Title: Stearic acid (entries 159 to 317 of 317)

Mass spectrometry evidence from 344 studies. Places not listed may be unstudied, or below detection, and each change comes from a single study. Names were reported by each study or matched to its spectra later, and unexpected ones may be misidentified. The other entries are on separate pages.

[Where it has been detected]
cultured cells (Mortierella alpina)	1 study
colonized wood (Mucidula mucida with Fagus sylvatica)	1 study
epididymal white adipose tissue (Mus musculus)	1 study
intestine (Mus musculus)	1 study
hindbrain (Mus musculus)	1 study
glioblastoma neurospheres (Mus musculus)	1 study
placenta (Mus musculus)	1 study
spinal cord (Mus musculus)	1 study
RAW264.7 cells (Mus musculus with murine norovirus 1)	1 study
bone marrow (Mus musculus)	1 study
heart left ventricle (Mus musculus)	1 study
cecal contents (Mus musculus with Clostridioides difficile)	1 study
quadriceps muscle (Mus musculus)	1 study
soleus muscle (Mus musculus)	1 study
blood serum (Mus musculus with Pseudomonas aeruginosa)	1 study
kidney cortex (Mus musculus)	1 study
CD8+ T cells (Mus musculus)	1 study
small intestine contents (Mus musculus)	1 study
cecal contents (Mus musculus with Clostridium sporogenes)	1 study
feces (Mus musculus with Clostridium sporogenes)	1 study
urine (Mus musculus)	1 study
soft tissue sarcoma (Mus musculus)	1 study
cecal contents (Mus musculus with Bacteroides thetaiotaomicron with Clostridium sporogenes with Escherichia coli)	1 study
cecal contents (Mus musculus with Bacteroides thetaiotaomicron with Clostridium sporogenes with Escherichia coli with Clostridioides difficile)	1 study
blood serum (Mus musculus with Bacteroides thetaiotaomicron with Collinsella aerofaciens with Eubacterium rectale with Parabacteroides distasonis with Edwardsiella tarda)	1 study
blood serum (Mus musculus with Bacteroides thetaiotaomicron with Collinsella aerofaciens with Eubacterium rectale with Parabacteroides distasonis with Edwardsiella tarda with Clostridium sporogenes)	1 study
blood serum (Mus musculus with Bacteroides thetaiotaomicron)	1 study
blood serum (Mus musculus with Clostridium sporogenes)	1 study
blood plasma (Mus musculus with Plasmodium chabaudi)	1 study
red blood cells (Mus musculus)	1 study
skeletal muscle (tibialis anterior) (Mus musculus)	1 study
skeletal muscle (upper arm) (Mus musculus)	1 study
4T1 cells (Mus musculus)	1 study
cerebrospinal fluid (Mus musculus)	1 study
Fh1fl/fl cells (Mus musculus)	1 study
Fh1-/- cells (Mus musculus)	1 study
heart ventricle (Mus musculus)	1 study
subcutaneous adipose tissue (Mus musculus)	1 study
alveolar macrophages (Mus musculus)	1 study
hypothalamus neurons (Mus musculus)	1 study
microglia (Mus musculus)	1 study
blood CD8+ T cells (Mus musculus)	1 study
dorsal vagal complex (Mus musculus)	1 study
spleen macrophages (Mus musculus)	1 study
liver macrophages (Mus musculus)	1 study
cultured kidney cells (Mus musculus)	1 study
brainstem (Mus musculus)	1 study
small intestine (Mus musculus)	1 study
embryonic liver (Mus musculus)	1 study
embryonic cerebrospinal fluid (Mus musculus)	1 study
colon mucosa (Mus musculus)	1 study
extraocular muscle (Mus musculus)	1 study
CAR-T cells (Mus musculus)	1 study
CD8 CAR-T cells (Mus musculus)	1 study
stomach contents (Mus musculus)	1 study
proximal small intestine contents (Mus musculus)	1 study
mid small intestine contents (Mus musculus)	1 study
distal small intestine contents (Mus musculus)	1 study
cecal contents (Mus musculus with Tritrichomonas musculis)	1 study
cecum (Mus musculus)	1 study
cecum (Mus musculus with Tritrichomonas musculis)	1 study
blood serum (Mus musculus with Tritrichomonas musculis)	1 study
MC38 tumor (Mus musculus)	1 study
spleen (Mus musculus)	1 study
bone marrow-derived macrophages (Mus musculus with Escherichia coli)	1 study
MPNST cell lines (Mus musculus)	1 study
natural killer cells (Mus musculus)	1 study
T cells (Mus musculus)	1 study
caryopsis (Oryza sativa)	1 study
whole plant (Oryza sativa)	1 study
leaf (Panicum maximum)	1 study
fruit (Phoenix dactylifera)	1 study
fruit (Prunus armeniaca)	1 study
acorn (Quercus ilex)	1 study
leaf (Quercus ilex)	1 study
root (Quercus ilex)	1 study
brain (Rattus norvegicus)	1 study
duodenum (Rattus norvegicus)	1 study
ileum (Rattus norvegicus)	1 study
placenta (Rattus norvegicus)	1 study
amniotic fluid (Rattus norvegicus)	1 study
retina (Rattus norvegicus)	1 study
renal medulla (Rattus norvegicus)	1 study
blood serum (Rattus norvegicus)	1 study
H9c2 cells (Rattus norvegicus)	1 study
esophageal epithelium (Rattus norvegicus)	1 study
cerebral cortex (Rattus norvegicus)	1 study
cultured cells (Salmonella enterica)	1 study
cultured cells (Salmonella enterica subsp. enterica serovar Typhimurium)	1 study
cultured cells (Staphylococcus aureus)	1 study
cultured cells (Streptococcus gordonii)	1 study
cultured cells (Streptococcus mutans)	1 study
cultured cells (Streptococcus oralis)	1 study
feces (Sus scrofa)	1 study
feces (Sus scrofa with Escherichia coli)	1 study
liver (Sus scrofa)	1 study
cultured cells (Symbiodinium microadriaticum)	1 study
blood plasma (Tamiasciurus hudsonicus)	1 study
root (Thesium chinense)	1 study
haustorium (Thesium chinense)	1 study
cultured cells (Toxoplasma gondii)	1 study
tachyzoites (Toxoplasma gondii)	1 study
wine (Vitis vinifera)	1 study
anther (Zea mays)	1 study
leaf (Zea mays)	1 study
feces (microbial community with Canis lupus familiaris)	1 study
feces (microbial community with Mus musculus)	1 study
stool culture (microbial community)	1 study

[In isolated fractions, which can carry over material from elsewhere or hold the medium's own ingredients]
skeletal muscle, mitochondrial matrix (Mus musculus)	2 studies
skeletal muscle, extramitochondrial buffer (Mus musculus)	2 studies
HL-1 cells, culture medium (Mus musculus)	2 studies
cultured cells, culture medium (Acinetobacter johnsonii)	1 study
cultured cells, culture medium (Acinetobacter radioresistens)	1 study
egg, lipid extract (Apis mellifera)	1 study
cultured cells, culture medium (Escherichia coli)	1 study
BeWo cells, culture medium (Homo sapiens)	1 study
BT-474 cells, culture medium (Homo sapiens)	1 study
erythrocyte culture medium, culture medium (Homo sapiens)	1 study
erythrocyte culture medium, culture medium (Homo sapiens with Babesia divergens)	1 study
skeletal muscle, mitochondria (Mus musculus)	1 study
C2C12 myotubes, culture medium (Mus musculus)	1 study
spinal cord, myelin (Mus musculus)	1 study
endothelial cells, extracellular vesicles (Mus musculus)	1 study
reactor water, culture medium (microbial community)	1 study

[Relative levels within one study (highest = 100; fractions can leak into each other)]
Canis lupus familiaris: ileum 100, rectum 62, colon 48, duodenum 45

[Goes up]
0.15% MgSO4 vs 0.01% MgSO4 — biofilms of Escherichia coli grown for 72 h in CFA medium — 2.6x (n=5)
0.25% MgSO4 vs 0.01% MgSO4 — biofilms of Escherichia coli grown for 72 h in CFA medium — 2.6x (n=5)
immediately after race walk vs before race walk — serum of male student race-walking athletes — 3x (n=19)
STZ plus high-fat diet (STAM) vs control at 7 weeks of age — serum of male C57BL/6 STAM-model mice at 7 weeks of age — 1.5x (n=5)
high-fat diet vs normal diet — serum of 6-week-old female CB-17 SCID mice — 1.8x (n=5)
20 µM rotenone vs untreated (24 h) — human BT-474 breast cancer cells — 1.8x (n=3)
5 µM Fasnall vs vehicle — human BT-474 breast cancer cells — 1.8x (n=3)
10 µM Fasnall vs vehicle — human BT-474 breast cancer cells — 2.2x (n=3)
20 µM Fasnall vs vehicle — human BT-474 breast cancer cells — 2.7x (n=3)
40 µM Fasnall vs vehicle — human BT-474 breast cancer cells — 3.8x (n=3)
40 uM Fasnall vs untreated — human BT-474 breast cancer cells (intracellular metabolites) — 3x (n=3)
cultivar Kasalath (indica) vs cultivar Nipponbare (japonica) — mature seeds (caryopses) of rice — 2.3x (n=4)
129S1 vs C57BL/6J — cecal contents of male 129S1 mice fed a high-fat diet vs cecal contents of male C57BL/6J mice fed a high-fat diet — 2.3x (n=6)
129S6 vs C57BL/6J — cecal contents of male 129S6 mice fed a high-fat diet vs cecal contents of male C57BL/6J mice fed a high-fat diet — 2.4x (n=6)
amoxicillin vs vehicle — luminal contents of the colon of C57BL/6 mice — 1.7x (n=5)
48 h vs 6 h of growth in CHG-R medium — anaerobic liquid cultures of Eggerthella lenta (cells and medium) — 1.5x (n=3)
Babesia divergens infection vs uninfected — culture supernatant of human A+ erythrocyte cultures — 2.2x (n=4)
RSL3 (0.5 µM, 3 h) vs untreated — H9c2 rat cardioblast cells — 2.4x (n=5)
continuous isoflurane anesthesia vs cervical dislocation — liver of adult male C57BL/6J mice — 2.5x (n=8)
ketamine anesthesia vs cervical dislocation — liver of adult male C57BL/6J mice — 2.6x (n=8)
pentobarbital anesthesia vs cervical dislocation — liver of adult male C57BL/6J mice — 1.8x (n=8)

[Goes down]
enr1 mutant vs wild type — anthers of maize inbred line Zheng58 at pollen maturity, total fatty acid extract — 5x (n=3)
60 min after insulin vs before insulin — plasma of northern elephant seal pups fasting 1-2 weeks after weaning — 2x (n=4)
chronic 1% CCl4 vs olive oil control — serum of adult mice — 2.2x (n=6)
chronic 5% CCl4 vs olive oil control — serum of adult mice — 2.5x (n=6)
chronic 10% CCl4 vs olive oil control — serum of adult mice — 3x (n=6)
intestinal epithelium-specific TIGAR knockout vs wild type, both with DSS — colon tissue of TIGAR-floxed mice — 2.2x (n=3)
concanamycin A vs DMSO, wild-type — Saccharomyces cerevisiae cells grown in SD medium with leucine — 2.7x (n=3)
carbon dioxide euthanasia vs cervical dislocation — epididymal white adipose tissue of adult male C57BL/6J mice — 1.6x (n=8)
pentobarbital anesthesia vs cervical dislocation — epididymal white adipose tissue of adult male C57BL/6J mice — 1.6x (n=8)
specific-pathogen-free microbiota vs germ-free — feces of adult C57BL/6 mice — 1.6x (n=6)
allogeneic bone marrow transplant vs naive — intestine of adult mice — 1.8x (n=4)
idiopathic pulmonary arterial hypertension vs control — primary human pulmonary artery smooth muscle cells grown in culture — 11x (n=5)

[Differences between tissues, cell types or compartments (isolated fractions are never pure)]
root vs leaf — Quercus ilex — 1.8x higher (n=3)